Dihydroxyacetone kinase, DhaK subunit (SAUSA300_0636), Staphylococcus aureus

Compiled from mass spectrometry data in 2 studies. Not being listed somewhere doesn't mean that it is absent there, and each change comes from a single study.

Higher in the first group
- 6 h vs 3 h of growth [cells of Staphylococcus aureus USA300 LAC grown in TSB]: 8.9x (n=4)
- 16 h vs 3 h of growth [cells of Staphylococcus aureus USA300 LAC grown in TSB]: 17x (n=4)
- 6 h vs 3 h of growth [secreted proteins from Staphylococcus aureus USA300 LAC cultures grown in TSB]: 2.3x (n=4)
- 16 h vs 3 h of growth [secreted proteins from Staphylococcus aureus USA300 LAC cultures grown in TSB]: 9.9x (n=4)

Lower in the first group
- 500 µM 2,2-dipyridyl (6 h) vs untreated [Staphylococcus aureus USA300 LAC wild-type cells grown in TSB]: 2.9x (n=3)